== Interactors of HA-tagged SARS-CoV ORF9b purified from human A549 cells ==

A549 human lung adenocarcinoma cells expressing HA-tagged SARS-CoV ORF9b from a lentivirus were lysed three days after transduction, and the HA-tagged protein was captured on anti-HA agarose. These pull-downs were compared with control purifications of unrelated HA-tagged proteins or from non-transduced cells. ORF9b is encoded in an alternative reading frame within the nucleocapsid gene and associates with mitochondria.

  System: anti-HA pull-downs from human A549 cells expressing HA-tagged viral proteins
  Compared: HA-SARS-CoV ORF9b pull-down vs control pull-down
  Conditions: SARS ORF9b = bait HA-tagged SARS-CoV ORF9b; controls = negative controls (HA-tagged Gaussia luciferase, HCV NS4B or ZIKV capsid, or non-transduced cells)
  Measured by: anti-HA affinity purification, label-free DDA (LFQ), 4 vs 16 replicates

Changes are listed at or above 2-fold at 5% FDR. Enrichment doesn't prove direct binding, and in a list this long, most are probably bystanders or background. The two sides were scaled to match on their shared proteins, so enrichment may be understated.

Of 2378 proteins compared, 210 were enriched.

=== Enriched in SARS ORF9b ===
  TOMM70, Mitochondrial import receptor subunit TOM70 [O94826]: 2200×, 4/4 agree
  HSPA1A/HSPA1B, Heat shock 70 kDa protein 1A [P0DMV8]: 21×, 4/4 agree
  CLINT1, Clathrin interactor 1 [Q14677]: 21×, 4/4 agree
  LMO7, LIM domain only protein 7 [Q8WWI1]: 17×, 4/4 agree
  PPP1R12A, Protein phosphatase 1 regulatory subunit 12A [O14974]: 16×, 4/4 agree
  CLTA, Clathrin light chain A [P09496]: 16×, 4/4 agree
  CLTB, Clathrin light chain B [P09497]: 14×, 4/4 agree
  AP2A1, AP-2 complex subunit alpha-1 [O95782]: 13×, 4/4 agree
  CLTC, Clathrin heavy chain 1 [Q00610]: 12×, 4/4 agree
  HIP1, Huntingtin-interacting protein 1 [O00291]: 12×, 4/4 agree
  AP2A2, AP-2 complex subunit alpha-2 [O94973]: 12×, 4/4 agree
  REPS1, RalBP1-associated Eps domain-containing protein 1 [Q96D71]: 11×, 4/4 agree
  AP2M1, AP-2 complex subunit mu [Q96CW1]: 11×, 4/4 agree
  NUMB, Protein numb homolog [P49757]: 11×, 4/4 agree
  MYO5A, Unconventional myosin-Va [Q9Y4I1]: 11×, 4/4 agree
  GULP1, PTB domain-containing engulfment adapter protein 1 [Q9UBP9]: 11×, 4/4 agree
  MYO6, Unconventional myosin-VI [Q9UM54]: 11×, 4/4 agree
  AP2S1, AP-2 complex subunit sigma [P53680]: 10×, 4/4 agree
  MYO1E, Unconventional myosin-Ie [Q12965]: 10×, 4/4 agree
  PICALM, Phosphatidylinositol-binding clathrin assembly protein [Q13492]: 10×, 4/4 agree
  GTF2F1, General transcription factor IIF subunit 1 [P35269]: 9.5×, 4/4 agree
  AP2B1, AP-2 complex subunit beta [P63010]: 9.2×, 4/4 agree
  SDC1, Syndecan-1 [P18827]: 8.9×, 4/4 agree
  SPECC1L, Cytospin-A [Q69YQ0]: 8.4×, 4/4 agree
  LIMCH1, LIM and calponin homology domains-containing protein 1 [Q9UPQ0]: 8.3×, 4/4 agree
  GPC1, Glypican-1 [P35052]: 8.1×, 4/4 agree
  LRCH3, DISP complex protein LRCH3 [Q96II8]: 7.9×, 4/4 agree
  TJP1, Tight junction protein 1 [Q07157]: 7.5×, 4/4 agree
  SEC16A, Protein transport protein Sec16A [O15027]: 7.4×, 4/4 agree
  DOCK7, Dedicator of cytokinesis protein 7 [Q96N67]: 7.4×, 4/4 agree
  EPN1, Epsin-1 [Q9Y6I3]: 7.4×, 4/4 agree
  MARK2, Serine/threonine-protein kinase MARK2 [Q7KZI7]: 7.2×, 4/4 agree
  SARNP, SAP domain-containing ribonucleoprotein [P82979]: 7×, 4/4 agree
  SPECC1, Cytospin-B [Q5M775]: 7×, 4/4 agree
  MAP7, Ensconsin [Q14244]: 6.9×, 4/4 agree
  HSPA8, Heat shock cognate 71 kDa protein [P11142]: 6.9×, 4/4 agree
  PAWR, PRKC apoptosis WT1 regulator protein [Q96IZ0]: 6.8×, 4/4 agree
  TSR1, Pre-rRNA-processing protein TSR1 homolog [Q2NL82]: 6.6×, 4/4 agree
  LUZP1, Leucine zipper protein 1 [Q86V48]: 6.6×, 4/4 agree
  WDR33, pre-mRNA 3' end processing protein WDR33 [Q9C0J8]: 6.4×, 4/4 agree
  LETM1, Mitochondrial proton/calcium exchanger protein [O95202]: 6.3×, 4/4 agree
  EIF4G1, Eukaryotic translation initiation factor 4 gamma 1 [Q04637]: 6.3×, 4/4 agree
  TOM1, Target of Myb1 membrane trafficking protein [O60784]: 6.3×, 4/4 agree
  UQCC2, Ubiquinol-cytochrome c reductase complex assembly factor 2 [Q9BRT2]: 6.1×, 4/4 agree
  TOLLIP, Toll-interacting protein [Q9H0E2]: 5.9×, 4/4 agree
  ALKBH5, RNA demethylase ALKBH5 [Q6P6C2]: 5.8×, 4/4 agree
  RAI14, Ankycorbin [Q9P0K7]: 5.7×, 4/4 agree
  PHGDH, D-3-phosphoglycerate dehydrogenase [O43175]: 5.6×, 4/4 agree
  AFAP1, Actin filament-associated protein 1 [Q8N556]: 5.5×, 4/4 agree
  SERBP1, SERPINE1 mRNA-binding protein 1 [Q8NC51]: 5.4×, 4/4 agree
  SVIL, Supervillin [O95425]: 5.4×, 4/4 agree
  TRMT112, Multifunctional methyltransferase subunit TRM112-like protein [Q9UI30]: 5.3×, 4/4 agree
  LRRC59, Leucine-rich repeat-containing protein 59 [Q96AG4]: 5.3×, 4/4 agree
  VIL1, Villin-1 [P09327]: 5.2×, 4/4 agree
  CPSF2, Cleavage and polyadenylation specificity factor subunit 2 [Q9P2I0]: 5.2×, 4/4 agree
  TFAM, Transcription factor A, mitochondrial [Q00059]: 5.1×, 4/4 agree
  SYNPO, Synaptopodin [Q8N3V7]: 5×, 4/4 agree
  GSN, Gelsolin [P06396]: 5×, 4/4 agree
  TRAM1, Translocating chain-associated membrane protein 1 [Q15629]: 5×, 4/4 agree
  FXR1, RNA-binding protein FXR1 [P51114]: 4.9×, 4/4 agree
  SCCPDH, Saccharopine dehydrogenase-like oxidoreductase [Q8NBX0]: 4.9×, 4/4 agree
  FHOD1, FH1/FH2 domain-containing protein 1 [Q9Y613]: 4.8×, 4/4 agree
  FKBP11, Peptidyl-prolyl cis-trans isomerase FKBP11 [Q9NYL4]: 4.7×, 4/4 agree
  VTI1B, Vesicle transport through interaction with t-SNAREs homolog 1B [Q9UEU0]: 4.7×, 4/4 agree
  EIF3K, Eukaryotic translation initiation factor 3 subunit K [Q9UBQ5]: 4.7×, 4/4 agree
  MYO18A, Unconventional myosin-XVIIIa [Q92614]: 4.7×, 4/4 agree
  SMNDC1, Survival of motor neuron-related-splicing factor 30 [O75940]: 4.7×, 4/4 agree
  GPC6, Glypican-6 [Q9Y625]: 4.5×, 4/4 agree
  SEC61B, Protein transport protein Sec61 subunit beta [P60468]: 4.5×, 4/4 agree
  ITPR3, Inositol 1,4,5-trisphosphate-gated calcium channel ITPR3 [Q14573]: 4.5×, 4/4 agree
  ZC3HAV1, Zinc finger CCCH-type antiviral protein 1 [Q7Z2W4]: 4.5×, 4/4 agree
  TOMM20, Mitochondrial import receptor subunit TOM20 homolog [Q15388]: 4.4×, 4/4 agree
  SIPA1L3, Signal-induced proliferation-associated 1-like protein 3 [O60292]: 4.4×, 4/4 agree
  MYO5C, Unconventional myosin-Vc [Q9NQX4]: 4.4×, 4/4 agree
  TIMM44, Mitochondrial import inner membrane translocase subunit TIM44 [O43615]: 4.3×, 4/4 agree
  ALYREF, THO complex subunit 4 [Q86V81]: 4.1×, 4/4 agree
  EIF3D, Eukaryotic translation initiation factor 3 subunit D [O15371]: 4.1×, 4/4 agree
  IGF2BP3, Insulin-like growth factor 2 mRNA-binding protein 3 [O00425]: 4×, 4/4 agree
  HTATIP2, Protein HTATIP2 [Q9BUP3]: 4×, 4/4 agree
  IQGAP1, Ras GTPase-activating-like protein IQGAP1 [P46940]: 4×, 4/4 agree
  BAG4, BAG family molecular chaperone regulator 4 [O95429]: 4×, 4/4 agree
  FEZ2, Fasciculation and elongation protein zeta-2 [Q9UHY8]: 4×, 3/3 agree
  EIF3F, Eukaryotic translation initiation factor 3 subunit F [O00303]: 3.9×, 4/4 agree
  EIF4G2, Eukaryotic translation initiation factor 4 gamma 2 [P78344]: 3.9×, 4/4 agree
  PTGES2, Prostaglandin E synthase 2 [Q9H7Z7]: 3.9×, 4/4 agree
  NSUN5, 28S rRNA (cytosine-C(5))-methyltransferase [Q96P11]: 3.9×, 4/4 agree
  SRP9, Signal recognition particle 9 kDa protein [P49458]: 3.9×, 4/4 agree
  ATXN2, Ataxin-2 [Q99700]: 3.8×, 4/4 agree
  NOB1, RNA-binding protein NOB1 [Q9ULX3]: 3.8×, 4/4 agree
  PPFIBP1, Liprin-beta-1 [Q86W92]: 3.8×, 4/4 agree
  EIF3E, Eukaryotic translation initiation factor 3 subunit E [P60228]: 3.8×, 4/4 agree
  UACA, Uveal autoantigen with coiled-coil domains and ankyrin repeats [Q9BZF9]: 3.7×, 4/4 agree
  CIRBP, Cold-inducible RNA-binding protein [Q14011]: 3.7×, 4/4 agree
  CMC1, COX assembly mitochondrial protein homolog [Q7Z7K0]: 3.6×, 4/4 agree
  POLDIP3, Polymerase delta-interacting protein 3 [Q9BY77]: 3.6×, 4/4 agree
  SNRPB2, U2 small nuclear ribonucleoprotein B'' [P08579]: 3.5×, 4/4 agree
  EHD2, EH domain-containing protein 2 [Q9NZN4]: 3.5×, 4/4 agree
  HSPH1, Heat shock protein 105 kDa [Q92598]: 3.4×, 4/4 agree
  TRIOBP, TRIO and F-actin-binding protein [Q9H2D6]: 3.4×, 4/4 agree
  NXF1, Nuclear RNA export factor 1 [Q9UBU9]: 3.4×, 4/4 agree
  HSPA2, Heat shock-related 70 kDa protein 2 [P54652]: 3.4×, 4/4 agree
  IGF2BP1, Insulin-like growth factor 2 mRNA-binding protein 1 [Q9NZI8]: 3.4×, 4/4 agree
  CORO7/PAM16, Coronin-7 [P57737]: 3.3×, 4/4 agree
  PFKP, ATP-dependent 6-phosphofructokinase, platelet type [Q01813]: 3.3×, 4/4 agree
  CHLSN, Protein cholesin [Q9BRJ6]: 3.3×, 4/4 agree
  FOXK1, Forkhead box protein K1 [P85037]: 3.2×, 4/4 agree
  SCRIB, Protein scribble homolog [Q14160]: 3.2×, 4/4 agree
  CPSF3, Cleavage and polyadenylation specificity factor subunit 3 [Q9UKF6]: 3.2×, 4/4 agree
  DDX49, Probable ATP-dependent RNA helicase DDX49 [Q9Y6V7]: 3.2×, 4/4 agree
  G3BP1, Ras GTPase-activating protein-binding protein 1 [Q13283]: 3.2×, 4/4 agree
  EIF2S2, Eukaryotic translation initiation factor 2 subunit 2 [P20042]: 3.2×, 4/4 agree
  PPHLN1, Periphilin-1 [Q8NEY8]: 3.2×, 4/4 agree
  LARP1, La-related protein 1 [Q6PKG0]: 3.2×, 4/4 agree
  NUMBL, Numb-like protein [Q9Y6R0]: 3.2×, 4/4 agree
  COIL, Coilin [P38432]: 3.1×, 4/4 agree
  RALY, RNA-binding protein Raly [Q9UKM9]: 3.1×, 4/4 agree
  GTPBP10, GTP-binding protein 10 [A4D1E9]: 3.1×, 4/4 agree
  RBM14, RNA-binding protein 14 [Q96PK6]: 3.1×, 4/4 agree
  MICAL2, [F-actin]-monooxygenase MICAL2 [O94851]: 3.1×, 4/4 agree
  MYL6B, Myosin light chain 6B [P14649]: 3.1×, 4/4 agree
  SRP72, Signal recognition particle subunit SRP72 [O76094]: 3.1×, 4/4 agree
  CPSF1, Cleavage and polyadenylation specificity factor subunit 1 [Q10570]: 3.1×, 4/4 agree
  AGPS, Alkyldihydroxyacetonephosphate synthase, peroxisomal [O00116]: 3.1×, 4/4 agree
  DEK, Protein DEK [P35659]: 3.1×, 4/4 agree
  MAFK, Transcription factor MafK [O60675]: 3.1×, 4/4 agree
  ACOT9, Acyl-coenzyme A thioesterase 9, mitochondrial [Q9Y305]: 3×, 4/4 agree
  HEXIM1, Protein HEXIM1 [O94992]: 3×, 4/4 agree
  SNRPA1, U2 small nuclear ribonucleoprotein A' [P09661]: 3×, 4/4 agree
  BYSL, Bystin [Q13895]: 3×, 4/4 agree
  HSPA6/HSPA7, Heat shock 70 kDa protein 6 [P17066]: 3×, 4/4 agree
  DLG5, Disks large homolog 5 [Q8TDM6]: 3×, 4/4 agree
  DDX5, Probable ATP-dependent RNA helicase DDX5 [P17844]: 3×, 4/4 agree
  RFC3, Replication factor C subunit 3 [P40938]: 3×, 4/4 agree
  HSPA9, Stress-70 protein, mitochondrial [P38646]: 3×, 4/4 agree
  TRIP12, E3 ubiquitin-protein ligase TRIP12 [Q14669]: 3×, 4/4 agree
  ATP5PO, ATP synthase peripheral stalk subunit OSCP, mitochondrial [P48047]: 3×, 4/4 agree
  ILF2, Interleukin enhancer-binding factor 2 [Q12905]: 3×, 4/4 agree
  APOOL, MICOS complex subunit MIC27 [Q6UXV4]: 2.9×, 4/4 agree
  NCBP3, Nuclear cap-binding protein subunit 3 [Q53F19]: 2.9×, 4/4 agree
  OSBPL8, Oxysterol-binding protein-related protein 8 [Q9BZF1]: 2.9×, 4/4 agree
  SRP68, Signal recognition particle subunit SRP68 [Q9UHB9]: 2.8×, 4/4 agree
  PRPF4, U4/U6 small nuclear ribonucleoprotein Prp4 [O43172]: 2.8×, 4/4 agree
  PRPF31, U4/U6 small nuclear ribonucleoprotein Prp31 [Q8WWY3]: 2.8×, 4/4 agree
  XRN2, 5'-3' exoribonuclease 2 [Q9H0D6]: 2.8×, 4/4 agree
  RBM27, RNA-binding protein 27 [Q9P2N5]: 2.8×, 4/4 agree
  MTUS1, Microtubule-associated tumor suppressor 1 [Q9ULD2]: 2.8×, 4/4 agree
  RPL22, Large ribosomal subunit protein eL22 [P35268]: 2.8×, 4/4 agree
  PABPC1/PABPC3, Polyadenylate-binding protein 1 [P11940]: 2.8×, 4/4 agree
  SPATS2L, SPATS2-like protein [Q9NUQ6]: 2.8×, 4/4 agree
  KHDRBS1, KH domain-containing, RNA-binding, signal transduction-associated protein 1 [Q07666]: 2.7×, 4/4 agree
  NSUN2, RNA cytosine C(5)-methyltransferase NSUN2 [Q08J23]: 2.7×, 4/4 agree
  RBM3, RNA-binding protein 3 [P98179]: 2.7×, 4/4 agree
  CMAS, N-acylneuraminate cytidylyltransferase [Q8NFW8]: 2.7×, 4/4 agree
  ATP5MF, ATP synthase F(0) complex subunit f, mitochondrial [P56134]: 2.7×, 4/4 agree
  MUC5AC, Mucin-5AC [P98088]: 2.6×, 4/4 agree
  RBM15, RNA-binding protein 15 [Q96T37]: 2.6×, 4/4 agree
  HMGB1/HMGB1P1, High mobility group protein B1 [P09429]: 2.6×, 4/4 agree
  LIG3, DNA ligase 3 [P49916]: 2.6×, 4/4 agree
  RPL19, Large ribosomal subunit protein eL19 [P84098]: 2.6×, 4/4 agree
  SRP14, Signal recognition particle 14 kDa protein [P37108]: 2.5×, 4/4 agree
  TFB1M, Dimethyladenosine transferase 1, mitochondrial [Q8WVM0]: 2.5×, 4/4 agree
  RPL9, Large ribosomal subunit protein uL6 [P32969]: 2.5×, 4/4 agree
  RRP12, RRP12-like protein [Q5JTH9]: 2.5×, 4/4 agree
  KANK2, KN motif and ankyrin repeat domain-containing protein 2 [Q63ZY3]: 2.5×, 4/4 agree
  PRPF3, U4/U6 small nuclear ribonucleoprotein Prp3 [O43395]: 2.5×, 4/4 agree
  NSRP1, Nuclear speckle splicing regulatory protein 1 [Q9H0G5]: 2.5×, 4/4 agree
  DECR2, Peroxisomal 2,4-dienoyl-CoA reductase [(3E)-enoyl-CoA-producing] [Q9NUI1]: 2.4×, 4/4 agree
  NUP153, Nuclear pore complex protein Nup153 [P49790]: 2.4×, 4/4 agree
  NUMA1, Nuclear mitotic apparatus protein 1 [Q14980]: 2.4×, 4/4 agree
  RPP38, Ribonuclease P protein subunit p38 [P78345]: 2.4×, 4/4 agree
  NDUFA8, NADH dehydrogenase [ubiquinone] 1 alpha subcomplex subunit 8 [P51970]: 2.4×, 4/4 agree
  MTFR1, Mitochondrial fission regulator 1 [Q15390]: 2.4×, 4/4 agree
  STAU1, Double-stranded RNA-binding protein Staufen homolog 1 [O95793]: 2.4×, 4/4 agree
  TMCO1, Calcium load-activated calcium channel [Q9UM00]: 2.4×, 4/4 agree
  CAVIN2, Caveolae-associated protein 2 [O95810]: 2.3×, 4/4 agree
  GRAMD1A, Protein Aster-A [Q96CP6]: 2.3×, 4/4 agree
  SGPL1, Sphingosine-1-phosphate lyase 1 [O95470]: 2.3×, 4/4 agree
  SLC25A24, Mitochondrial adenyl nucleotide antiporter SLC25A24 [Q6NUK1]: 2.3×, 4/4 agree
  DDX21, Nucleolar RNA helicase 2 [Q9NR30]: 2.3×, 4/4 agree
  ILF3, Interleukin enhancer-binding factor 3 [Q12906]: 2.3×, 4/4 agree
  ATP5ME, ATP synthase F(0) complex subunit e, mitochondrial [P56385]: 2.2×, 4/4 agree
  PRKD2, Serine/threonine-protein kinase D2 [Q9BZL6]: 2.2×, 4/4 agree
  TBL2, Transducin beta-like protein 2 [Q9Y4P3]: 2.2×, 4/4 agree
  RPS6, Small ribosomal subunit protein eS6 [P62753]: 2.2×, 4/4 agree
  TRMT10C, tRNA methyltransferase 10 homolog C [Q7L0Y3]: 2.2×, 4/4 agree
  CAVIN1, Caveolae-associated protein 1 [Q6NZI2]: 2.2×, 4/4 agree
  EIF4B, Eukaryotic translation initiation factor 4B [P23588]: 2.1×, 4/4 agree
  DECR1, 2,4-dienoyl-CoA reductase [(3E)-enoyl-CoA-producing], mitochondrial [Q16698]: 2.1×, 4/4 agree
  PPIH, Peptidyl-prolyl cis-trans isomerase H [O43447]: 2.1×, 4/4 agree
  ADNP, Activity-dependent neuroprotector homeobox protein [Q9H2P0]: 2.1×, 4/4 agree
  ZNF638, Zinc finger protein 638 [Q14966]: 2.1×, 4/4 agree
  RFC5, Replication factor C subunit 5 [P40937]: 2.1×, 4/4 agree
  RSF1, Remodeling and spacing factor 1 [Q96T23]: 2.1×, 3/3 agree
  DDX3X, ATP-dependent RNA helicase DDX3X [O00571]: 2.1×, 4/4 agree
  CYP24A1, 1,25-dihydroxyvitamin D(3) 24-hydroxylase, mitochondrial [Q07973]: 2.1×, 4/4 agree
  FAM120C, Constitutive coactivator of PPAR-gamma-like protein 2 [Q9NX05]: 2.1×, 4/4 agree
  DIMT1, Dimethyladenosine transferase [Q9UNQ2]: 2.1×, 4/4 agree
  G3BP2, Ras GTPase-activating protein-binding protein 2 [Q9UN86]: 2×, 4/4 agree
  MICU2, Calcium uptake protein 2, mitochondrial [Q8IYU8]: 2×, 4/4 agree

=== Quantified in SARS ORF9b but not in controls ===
  9b, ORF9b protein [P0DTD2] from Severe acute respiratory syndrome coronavirus 2: 4/4 replicates
  DENND1A, DENN domain-containing protein 1A [Q8TEH3]: 4/4 replicates
  IGFBP3, Insulin-like growth factor-binding protein 3 [P17936]: 4/4 replicates
  CEP170, Centrosomal protein of 170 kDa [Q5SW79]: 4/4 replicates
  PHF6, PHD finger protein 6 [Q8IWS0]: 4/4 replicates
  RALBP1, RalA-binding protein 1 [Q15311]: 4/4 replicates
  TRIP4, Activating signal cointegrator 1 [Q15650]: 4/4 replicates
  BUD23, 18S rRNA (guanine-N(7))-methyltransferase [O43709]: 4/4 replicates
  ZNF185, Zinc finger protein 185 [O15231]: 4/4 replicates
  SPATS2, Spermatogenesis-associated serine-rich protein 2 [Q86XZ4]: 4/4 replicates
  RBM26, RNA-binding protein 26 [Q5T8P6]: 4/4 replicates

The mitochondrial import receptor TOM70 is enriched more than two-thousandfold and dominates the list, in line with ORF9b's known binding to this receptor. A second prominent group is clathrin-mediated endocytosis machinery: clathrin heavy chain 1 and both light chains, every AP-2 adaptor subunit, PICALM, HIP1 and CLINT1.